Oryza sativa NAD9 – NADH dehydrogenase [ubiquinone] iron-sulfur protein 3 [Q35322]

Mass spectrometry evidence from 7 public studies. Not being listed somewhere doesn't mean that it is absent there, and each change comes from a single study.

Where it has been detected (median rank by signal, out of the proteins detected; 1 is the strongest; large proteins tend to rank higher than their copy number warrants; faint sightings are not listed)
* shoot — #620 of 4300 (1 study)
* shoot (Oryza sativa with Rhizoctonia solani) — #630 of 4300 (1 study)
* leaf — #920 of 7700 (4 studies, 400 to 1900)
* seed — #970 of 6000 (1 study)
* cultured cells — #1100 of 1900 (1 study)
* seedling — #2600 of 4200 (1 study)

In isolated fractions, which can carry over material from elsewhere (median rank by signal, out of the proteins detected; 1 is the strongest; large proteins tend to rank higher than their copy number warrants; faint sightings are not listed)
* shoot, extracellular vesicles (Oryza sativa with Rhizoctonia solani) — #330 of 3300 (1 study)
* shoot, extracellular vesicles — #510 of 3900 (1 study)

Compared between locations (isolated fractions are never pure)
* seed vs leaf [Oryza sativa]: 2-fold lower (n=3)